**Daphnia magna EOG090X0I8J (EOG090X0I8J)**

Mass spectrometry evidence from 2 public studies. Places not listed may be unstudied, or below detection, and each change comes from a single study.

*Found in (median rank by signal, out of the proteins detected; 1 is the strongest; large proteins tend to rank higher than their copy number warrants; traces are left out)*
• whole body | #540 of 4400 (1 study)
• gut | #630 of 5000 (1 study)
• whole organism | #810 of 2300 (1 study)